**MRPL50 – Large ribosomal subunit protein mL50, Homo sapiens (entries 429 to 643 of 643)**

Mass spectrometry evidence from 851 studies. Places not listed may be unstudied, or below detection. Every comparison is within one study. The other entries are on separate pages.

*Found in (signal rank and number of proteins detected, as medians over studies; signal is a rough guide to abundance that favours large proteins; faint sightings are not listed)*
- colon; no. 2900 of 4400 (5 studies, 1600 to 3000)
- iPSC-derived neuronal cells; no. 3800 of 7600 (1 study)
- PNT1A cells; no. 3100 of 5300 (1 study)
- iPSC-derived neural cells; no. 3900 of 8300 (1 study)
- adrenal gland; no. 3600 of 6900 (2 studies, 2800 to 4400)
- LGG275 astrocytoma cells; no. 3200 of 5300 (1 study)
- Burkitt lymphoma tumor; no. 3000 of 4900 (1 study)
- peripheral blood leukemia cells; no. 3300 of 5600 (3 studies, 3000 to 3600)
- jejunal enteroids; no. 3600 of 6700 (1 study)
- UM-UC-3 cells; no. 3100 of 5200 (1 study)
- induced neurons; no. 3800 of 7600 (3 studies, 1800 to 4500)
- H9 embryonic stem cells; no. 3000 of 4600 (1 study)
- MOLT-4 cells; no. 3100 of 5000 (1 study)
- AML blasts; no. 3300 of 5800 (2 studies, 3200 to 3400)
- foreskin fibroblasts; no. 3100 of 4900 (2 studies, 1700 to 4500)
- tonsil; no. 3100 of 5000 (1 study)
- renal proximal tubular epithelial cells; no. 3800 of 7500 (1 study)
- MelJuSo cells; no. 3600 of 6700 (1 study)
- astrocytes (Homo sapiens with Severe acute respiratory syndrome coronavirus 2); no. 3300 of 5600 (1 study)
- bone marrow mesenchymal stromal cells; no. 3100 of 4800 (2 studies, 2700 to 3500)
- U1 cells (Homo sapiens with Human immunodeficiency virus 1); no. 3600 of 6400 (1 study)
- frontal cortex; no. 3300 of 5500 (2 studies, 1900 to 4700)
- Huh7 cells (Homo sapiens with SARS coronavirus); no. 3600 of 6500 (1 study)
- tumor; no. 3500 of 6200 (1 study)
- valve interstitial cells; no. 3900 of 7600 (1 study)
- astrocytes (Homo sapiens with Human immunodeficiency virus 1 with Severe acute respiratory syndrome coronavirus 2); no. 3400 of 5600 (1 study)
- lentoid bodies; no. 4200 of 8700 (1 study)
- substantia nigra; no. 3200 of 5000 (2 studies, 3100 to 3300)
- iPSC-derived myoblasts; no. 3400 of 5700 (1 study)
- Huh7 cells (Homo sapiens with MERS coronavirus); no. 3800 of 6900 (1 study)
- BT-549 cells; no. 3900 of 7200 (2 studies, 3100 to 4700)
- Panc 10.05 cells; no. 3400 of 5500 (1 study)
- kidney cortex; no. 3600 of 6200 (1 study)
- HFFF-TERT fibroblasts (Homo sapiens with human cytomegalovirus); no. 3500 of 5800 (1 study)
- lung; no. 4400 of 8800 (3 studies, 3000 to 4900)
- A549 cells (Homo sapiens with Simian adenovirus Y25 with Severe acute respiratory syndrome coronavirus 2); no. 3700 of 6400 (1 study)
- low-grade serous ovarian carcinoma cell lines; no. 3500 of 5500 (1 study)
- cervical squamous cell carcinoma cells; no. 3700 of 6300 (1 study)
- CD4+CCR6+ T cells; no. 3300 of 5000 (1 study)
- embryoid bodies; no. 4000 of 7200 (1 study)
- oral squamous cell carcinoma; no. 3200 of 4600 (1 study)
- Mast97 cells; no. 4400 of 8700 (1 study)
- head and neck squamous cell carcinoma tumor; no. 4600 of 9200 (1 study)
- intestinal epithelial cell monolayers; no. 3500 of 5500 (1 study)
- MAST109 cells; no. 4500 of 8700 (1 study)
- iPSC-derived midbrain progenitor cells; no. 3900 of 6700 (1 study)
- pelvis bone marrow; no. 3600 of 5500 (1 study)
- K029A cells; no. 3800 of 6300 (1 study)
- KBM-7 cells; no. 4200 of 7500 (1 study)
- melanoma cells; no. 3800 of 6100 (2 studies, 3100 to 4500)
- CD34+ hematopoietic stem/progenitor cells; no. 4100 of 7000 (1 study)
- QBI-293 cells; no. 4100 of 7000 (1 study)
- tumor pericytes; no. 3700 of 5600 (1 study)
- OCI-Ly1 cells; no. 4400 of 7900 (1 study)
- breast; no. 4000 of 6600 (2 studies, 3400 to 4600)
- fibroblasts (Homo sapiens with Human betaherpesvirus 5); no. 4100 of 6900 (1 study)
- LS1034 cells; no. 4400 of 7900 (1 study)
- CD4+ CAR-T cells; no. 3500 of 5100 (1 study)
- brain; no. 4000 of 6300 (1 study)
- Hep3B2.1-7 cells; no. 4000 of 6600 (1 study)
- fibroblasts (Homo sapiens with human cytomegalovirus); no. 4100 of 6600 (1 study)
- MDA-MB-231-LM2 cells; no. 3700 of 5600 (1 study)
- NALM-6 cells; no. 4500 of 8100 (1 study)
- KCNR cells; no. 4700 of 8700 (1 study)
- iPSC-derived retinal pigment epithelium; no. 4400 of 7600 (1 study)
- hepatic stellate cells; no. 4100 of 6400 (1 study)
- medulloblastoma tumor; no. 4600 of 8300 (1 study)
- LPS141 cells; no. 4200 of 6600 (1 study)
- pancreatic tumor; no. 4600 of 8200 (2 studies, 4300 to 5000)
- CD8+ CAR-T cells; no. 4100 of 6400 (1 study)
- cerebral cortex; no. 3800 of 5500 (1 study)
- articular chondrocytes; no. 4400 of 7200 (1 study)
- SNU-423 cells; no. 4200 of 6600 (1 study)
- metastatic pancreatic ductal adenocarcinoma tumor; no. 4500 of 7000 (1 study)
- patient-derived tumoroids; no. 4500 of 6600 (1 study)
- kidney tubular epithelial cells; no. 5300 of 9200 (1 study)
- NCI-H1568 cells; no. 4700 of 7200 (1 study)
- iPSC-derived dopaminergic neurons; no. 5200 of 8800 (1 study)
- LM2 cells; no. 5100 of 7400 (1 study)
- T-ALL cells; no. 5200 of 7500 (1 study)
- ARPE-19 cells; no. 5600 of 8300 (1 study)

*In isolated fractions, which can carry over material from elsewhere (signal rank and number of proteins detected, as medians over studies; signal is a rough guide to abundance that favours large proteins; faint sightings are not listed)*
- HEK293T cells, mitoribosomes; no. 19 of 580 (1 study)
- K562 cells, mitochondria; no. 100 of 3100 (1 study)
- HEK293T cells, mitochondria; no. 260 of 2800 (3 studies, 160 to 270)
- mammary epithelial cells, ribosomes; no. 150 of 880 (1 study)
- U2OS cells, mitochondria-enriched membranes; no. 330 of 3900 (1 study)
- HEK293 cells, mitochondria; no. 380 of 3100 (6 studies, 320 to 860)
- HCT116 cells, mitochondria; no. 420 of 2700 (1 study)
- HEK293F cells, microsomes; no. 510 of 3500 (1 study)
- HAP1 cells, mitochondria; no. 460 of 2700 (1 study)
- HCT116 cells, nucleus; no. 610 of 4700 (1 study)
- U2OS cells, mitochondrial membranes; no. 550 of 3600 (1 study)
- umbilical vein endothelial cells, mitochondria; no. 540 of 2900 (1 study)
- induced pluripotent stem cells, mitochondria-enriched membranes; no. 580 of 3300 (1 study)
- pancreatic cancer cell lines, nucleus; no. 590 of 2800 (1 study)
- SK-N-AS cells, plasma membrane; no. 750 of 4400 (1 study)
- fibroblasts, mitochondria-enriched membranes; no. 640 of 3100 (1 study)
- SH-SY5Y cells, mitochondria; no. 690 of 3000 (1 study)
- NCCIT cells, membranes; no. 940 of 3400 (1 study)
- MDA-MB-231 cells, membranes; no. 1100 of 4300 (1 study)
- iPSC-derived cardiac fibroblast matrix, decellularized extracellular matrix; no. 1400 of 5700 (1 study)
- fibroblasts, organelles; no. 1700 of 6700 (1 study)
- fibroblasts, organelles (Homo sapiens with Murine respirovirus); no. 1900 of 6700 (1 study)

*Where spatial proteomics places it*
- mitochondrion; U2OS cells, Flp-In 293 cells, MRC-5 cells, fibroblasts, liver, HEK293 cells, SGBS adipocytes, THP-1 cells, iNeurons, A549 cells

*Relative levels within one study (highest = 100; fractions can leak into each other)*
- HL-60 cells 100, PLB-985 cells 65, SD-1 cells 56, OCI-AML5 cells 53, down to Kasumi-1 cells 27
- KYSE-270 cells 100, SU.86.86 cells 94, TT cells 78, COR-L24 cells 43
- CAL-33 cells 100, HEK293T cells 98, SK-N-AS cells 85, Jurkat cells 42
- AsPC-1 cells 100, MIA PaCa-2 cells 53, HPAC cells 48, PANC-1 cells 44, down to Panc 10.05 cells 37
- fractions of MDA-MB-231 cells: motile vesicles 100, blebbisomes 55, large extracellular vesicles 12

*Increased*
- primary B cells isolated from human peripheral blood and cultured; EBV infection (4 days) vs uninfected: 1.6-fold (n=3)
- primary B cells isolated from human peripheral blood and cultured; EBV infection (7 days) vs uninfected: 1.6-fold (n=3)
- primary B cells isolated from human peripheral blood and cultured; EBV infection (14 days) vs uninfected: 1.5-fold (n=3)
- primary B cells isolated from human peripheral blood and cultured; EBV infection (28 days) vs uninfected: 1.5-fold (n=3)
- human bone marrow-derived mesenchymal stromal cells expanded in culture; adipogenic differentiation (14 days) vs undifferentiated: 2.5-fold (n=5)
- primary chronic lymphocytic leukemia B cells from peripheral blood of patients, cultured ex vivo; 96 h after BCR stimulation vs before stimulation: 1.9-fold (n=6)
- human gingival fibroblasts cultured in vitro; HSV-1 infection 48 h vs 0 h: 1.6-fold (n=3)
- human gingival fibroblasts cultured in vitro; HSV-1 infection 72 h vs 0 h: 1.6-fold (n=3)
- human HEK293T cells; cPDS vs untreated: 2.5-fold (n=5)
- human HFF-1 foreskin fibroblasts; HCMV infection (72 h) vs mock, in wild-type cells: 1.6-fold (n=4)
- human HMC3 microglial cells; narciclasine (24 h) vs DMSO: 1.6-fold (n=3)
- human HMC3 microglial cells; Torin2 (24 h) vs DMSO: 1.8-fold (n=3)
- NP-40-insoluble fraction of human IMR90 lung fibroblasts; replicative senescent vs proliferative: 1.8-fold (n=4)
- proliferative early-passage human IMR90 lung fibroblasts; Inflachromene (5 days) vs untreated: 1.9-fold (n=3)
- day-12 induced neurons derived from human H9 embryonic stem cells; Torin vs untreated, in quintuple ER-phagy receptor knockout: 1.3-fold (n=3)
- human H9 embryonic stem cell-derived induced neurons at day 12 of differentiation; FAM134C-GFP rescue vs double knockout without rescue: 1.4-fold (n=3)
- human induced pluripotent stem cells 201B7 vs human dermal fibroblasts HDF1388 in culture; iPSC 201B7 vs parental dermal fibroblasts: 1.5-fold (n=3)
- human iPSC-derived cardiomyocytes; day 60 vs day 5 of maturation, wild type: 2.2-fold (n=3)
- human Ff-I01 iPSCs differentiated into hepatocyte-like cells in 2D culture; day 17 of differentiation vs day 0 iPSCs: 2-fold (n=2)
- human K562 cells with SNORD127 gene inactivated; PMA vs untreated, in SNORD127-inactivated cells: 1.6-fold (n=3)
- RNA-crosslinked protein interphase (OOPS) from human KU812 cells; RUNX1 depletion vs control: 1.5-fold (n=3)
- human LNCaP prostate cancer cells vs human RWPE-1 benign prostate epithelial cells; LNCaP prostate cancer cells vs benign RWPE-1 cells, both in MEM: 1.5-fold (n=3)
- human MM.1S multiple myeloma cells; E14 (1 µM, 18 h) vs DMSO: 1.8-fold (n=4)
- human UM-Chor1 chordoma cells expressing Cas9; TBXT-inhibiting DARPin D4 vs control DARPin E3_5, both with non-targeting sgRNA: 1.6-fold (n=3)

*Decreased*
- human 22Rv1 prostate cancer cells; PeS-9 (4 µM, 48 h) vs DMSO vehicle: 1.8-fold (n=3)
- differentiated polarized monolayers of human ARPE-19 cells; LPS (24 h) vs untreated: 1.6-fold (n=3)
- human ASC/TERT1 adipose-derived mesenchymal stem cells carrying an empty vector; osteogenic induction for 14 days vs growth medium (day 0), mock control cells: 1.6-fold (n=3)
- brain organoids derived from human induced pluripotent stem cells; novel reassortant OROV infection vs mock: 2.3-fold (n=3)
- cultured human cancer cells; IMT1 (24 h) vs untreated: 1.6-fold (n=5)
- cultured human cancer cells; IMT1 (48 h) vs untreated: 2.1-fold (n=5)
- cultured human cancer cells; IMT1 (96 h) vs untreated: 3-fold (n=5)
- engineered cardiac microtissues from human embryonic stem cell-derived cardiomyocytes and fibroblasts; hESC-macrophage engraftment vs no macrophages, day 3: 1.5-fold (n=7)
- human cerebral organoids derived from stem cells; day 43 vs day 0 of differentiation: 1.4-fold (n=4)
- human cerebral organoids derived from stem cells; day 70 vs day 0 of differentiation: 1.4-fold (n=4)
- human cerebral organoids derived from stem cells; day 120 vs day 0 of differentiation: 1.4-fold (n=4)
- 10-week cortical organoids differentiated from human induced pluripotent stem cells vs human induced pluripotent stem cells (UCLiOO017-A-1 line); cortical organoids (IDMA medium) vs undifferentiated iPSCs: 2-fold (n=3)
- human neural stem cells differentiated in culture for 14 days vs human neural stem cells in culture; 14 days of differentiation (PBS) vs undifferentiated: 1.6-fold (n=3)
- embryoid bodies differentiated from human HS980 embryonic stem cells vs human HS980 embryonic stem cells; embryoid body differentiation vs undifferentiated stem cells: 1.3-fold (n=3)
- mitochondria isolated from human HEK293 cells; GTPBP8 knockout vs wild type: 1.5-fold (n=3)
- human HEK293 cells; MFN2 knockout vs wild type: 1.6-fold (n=5)
- human HEK293 cells; COX6B1 knockout vs wild type: 1.9-fold (n=3)
- human HEK293 cells; ATP5F1B knockout vs wild type: 2-fold (n=3)
- human HEK293T cells; chronic heat stress 39 °C for 1 day vs 37 °C, wild type: 1.5-fold (n=3)
- human HEK293T cells; chronic heat stress 39 °C for 4 days vs 37 °C, Hsp90α knockout: 1.9-fold (n=3)
- human HEK293T cells; chronic heat stress 39 °C for 1 day vs 37 °C, Hsp90β knockout: 1.6-fold (n=3)
- human HEK293T cells; chronic heat stress 39 °C for 4 days vs 37 °C, Hsp90β knockout: 1.7-fold (n=3)
- human HEK293T cells; MG132 vs DMSO in complete medium: 1.6-fold (n=4)
- human HEK293T cells; MLN4924 vs DMSO in complete medium: 1.8-fold (n=4)
- human HEK293T cells; MG132 vs DMSO in cysteine-free medium: 1.9-fold (n=4)
- human induced pluripotent stem cells undergoing hepatogenic differentiation; day 12 of hepatogenic differentiation vs day 0 undifferentiated: 2-fold (n=4)
- human induced pluripotent stem cells undergoing hepatogenic differentiation; day 20 of HC3X differentiation vs day 0 undifferentiated: 1.5-fold (n=4)
- human HT-29 colorectal adenocarcinoma cells; 25 µM mitragynine (24 h) vs DMSO vehicle: 2-fold (n=5)
- human HT-29 colorectal adenocarcinoma cells; 50 µM mitragynine (24 h) vs DMSO vehicle: 2.4-fold (n=5)
- H9 human embryonic stem cells differentiating into induced neurons by NGN2 induction; day 2 vs day 0 of neuronal differentiation: 1.3-fold (n=2)
- H9 human embryonic stem cells differentiating into induced neurons by NGN2 induction; day 8 vs day 0 of neuronal differentiation: 1.6-fold (n=2)
- H9 human embryonic stem cells differentiating into induced neurons by NGN2 induction; day 10 vs day 0 of neuronal differentiation: 1.7-fold (n=2)
- H9 human embryonic stem cells differentiating into induced neurons by NGN2 induction; day 12 vs day 0 of neuronal differentiation: 1.8-fold (n=2)
- human iPSC-derived NGN2-induced glial-free excitatory neurons (igNeurons) differentiated from iPSCs; 9 days of differentiation vs undifferentiated iPSCs: 1.6-fold (n=3)
- intestinal biopsies (ileum or colon) from newly diagnosed, treatment-naive patients and healthy controls; Crohn's disease vs healthy control: 1.8-fold (n=67)
- human induced pluripotent stem cells differentiated into keratinocytes in culture; day 17 of differentiation vs day 0: 1.9-fold (n=5)
- human LUHMES cells differentiated towards neurons in culture; day 15 of differentiation vs day 0, wild type: 1.7-fold (n=3)
- human MCF10A cells; TGF-β1 (10 days) vs untreated: 1.3-fold (n=2)
- human MCF7 breast cancer cells; long-term estrogen deprivation vs parental regular medium: 1.5-fold (n=3)
- human MDA-MB-231 triple-negative breast cancer cells; TR-57 (150 nM, 48 h) vs DMSO vehicle: 3.2-fold (n=11)
- mitochondria isolated from human MOLM-13 Cas9-expressing leukemia cells; COX4I1 sgRNA vs control sgRNA: 1.6-fold (n=3)
- 3D neural stem cell spheroids derived from human SBAD2 iPSCs by neural induction vs human SBAD2 induced pluripotent stem cells; day 21 neural stem cells vs day 0 iPSCs: quantified only in hiPSC D0 (n=5)
- human PC3 cells; compound T (48 h) vs DMSO: 1.6-fold (n=3)
- human RD embryonal rhabdomyosarcoma cells; STAU1 knockdown vs control: 1.6-fold (n=3)
- human ReNcell neural stem cells differentiated into neurons; day 8 vs day 0 of neuronal induction, 2D culture: 1.4-fold (n=2)
- human ReNcell neural stem cells differentiated into neurons; day 8 vs day 0 of neuronal induction, 3D culture: 1.3-fold (n=2)
- human ReNcell neural stem cells differentiated into neurons; day 18 vs day 0 of neuronal induction, 3D culture: 1.8-fold (n=2)

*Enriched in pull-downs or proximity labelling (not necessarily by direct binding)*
- anti-HA pull-downs from human A549 cells constitutively expressing HA-tagged proteins; HA-ATL3 pull-down vs HA tag alone, mock-infected: 9.5-fold (n=4)
- Sid-bait resin pull-downs from human cultured cells; Sid bait pull-down vs resin without bait, untreated cells: quantified only in untreated, Sid (n=3)
- Sid-bait resin pull-downs from human cultured cells; Sid bait pull-down vs resin without bait, monensin-treated cells: quantified only in monensin, Sid (n=3)
- BioID streptavidin pull-downs of BirA*-ARGLU1 from human Flp-In T-REx 293 cells vs streptavidin pull-downs of BirA* control from human Flp-In T-REx 293 cells; BirA*-ARGLU1 pull-down vs BirA* alone, both vehicle-treated: 130-fold (n=2)
- immunoprecipitates from cytoplasmic extracts of human HCT116 cells; hnRNP U immunoprecipitation vs control IgG: quantified only in hnRNP U IP (n=4)
- immunoprecipitates from human HCT116 colon carcinoma cells; anti-p62 immunoprecipitation vs IgG control, tetrasomy 5 cells with bafilomycin A1: quantified only in 5/4 p62 BafA1 (n=4)
- biotinylated RNA oligonucleotide pull-downs from nuclear extract of human HEK293 cells; PTBP1 decoy oligonucleotide pull-down vs scrambled oligonucleotide pull-down: 4.1-fold (n=3)
- APEX proximity-labelling streptavidin pull-downs from human HEK293 cells expressing mu-opioid receptor; EYA4-APEX vs cytosolic APEX: 5.8-fold (n=3)
- anti-FLAG pull-downs from human HEK293 cells; COX4-FLAG pull-down vs untagged control: 2.9-fold (n=3)
- streptavidin pull-downs of biotin-labelled proteins from human HEK293 cells expressing mitochondrial matrix-targeted APEX2; MTS-APEX2 labelling pull-down vs negative control: quantified only in MTS-APEX2 (n=3)
- antibody-guided proximity-labeling pull-downs from human HEK293T cells; anti-TOMM20 antibody vs control IgG: 11-fold (n=3)
- anti-FLAG pull-downs from human HEK293T cells; NDUFAB1-FLAG pull-down vs wild-type control pull-down: 2.6-fold (n=3)
- anti-FLAG pull-downs from mitochondria of human HEK293T Flp-In T-REx cells; GTPBP5::FLAG pull-down vs control HEK293T FLAG pull-down: 24-fold (n=2)
- Strep-Tactin pull-downs from human HEK293T cell lysate; H1.2 pull-down vs empty beads: 79-fold (n=3)
- Strep-tag pull-downs from human HEK293T cell lysate with recombinant H1.2 bait vs Strep-tag pull-downs from human HEK293T cell lysate with no bait protein; H1.2 pull-down vs beads only: 56-fold (n=3)
- anti-HA pull-downs from human Huh7.5 hepatoma cells; HA-tagged IGF2BP2 pull-down vs empty-vector control pull-down, mock-infected: quantified only in IGF2BP2 mock (n=5)
- anti-HA pull-downs from human Huh7.5 hepatoma cells; HA-tagged IGF2BP2 pull-down vs empty-vector control pull-down, Zika virus-infected: quantified only in IGF2BP2 ZIKV (n=5)
- streptavidin bead pull-downs from lysate of human INA-6 myeloma cells; probe BG137 pull-down vs control beads: 15-fold (n=3)
- streptavidin bead pull-downs from lysate of human INA-6 myeloma cells; probe BG138 pull-down vs control beads: 3.7-fold (n=3)
- anti-FLAG pull-downs from nuclear extract of human induced pluripotent stem cells; MBD3-3xFLAG pull-down vs untagged control pull-down: quantified only in MBD3-FLAG (n=3)
- anti-GFP pull-downs from human MDA-MB-231 cells expressing SRSF7-GFP vs anti-GFP pull-downs from human MDA-MB-231 cells expressing GFP; SRSF7-GFP pull-down vs GFP alone, both with DMSO-free untreated cells: 7.6-fold (n=4)
- streptavidin pull-downs from human cells with doxycycline-induced NRAS Q61R expression after 14 days of senescence induction; 673A-Ald probe pull-down vs DMSO no-probe control: quantified only in 673A-Ald probe (n=4)
- nuclear anti-HSL immunoprecipitates from human preadipocytes vs nuclear anti-IgG immunoprecipitates from human preadipocytes; nuclear HSL immunoprecipitation vs IgG control: quantified only in HSL IP (n=3)
- anti-RFP pull-downs from human SH-SY5Y cells expressing ORF57::mCherry vs anti-RFP pull-downs from human SH-SY5Y cells expressing mCherry; ORF57::mCherry pull-down vs mCherry alone, untreated: 2.7-fold (n=4)
- anti-HA pull-downs of the chromatin fraction from human U2OS SPT6-AID cells; HA-RPB3 pull-down vs untagged control pull-down: 2.5-fold (n=3)

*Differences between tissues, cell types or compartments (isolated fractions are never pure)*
- Homo sapiens A549 cells; late vs early endosomes, infected without amphotericin B: 1.6-fold higher (n=3)
- Homo sapiens CD4+ T cells; membrane/organelle fraction vs cytosol, resting cells: 4.2-fold higher (n=3)
- Homo sapiens; fibroblasts vs iPSCs: 1.4-fold lower (n=3)
- Homo sapiens; foreskin fibroblasts vs H9 embryonic stem cells: 1.4-fold lower (n=3)
- Homo sapiens; foreskin fibroblasts vs HS980 embryonic stem cells: 1.4-fold lower (n=3)
- Homo sapiens foreskin fibroblasts; nuclear vs cytoplasmic fraction, mock-infected: 4.3-fold lower (n=3)
- Homo sapiens; HT-29 cells vs iPSCs: 1.6-fold higher (n=3)
- Homo sapiens; RKO cells vs iPSCs: 1.6-fold higher (n=3)
- Homo sapiens; skull vs pelvis: 1.7-fold higher (n=15)
- Homo sapiens; skull vs vertebra: 1.6-fold higher (n=15)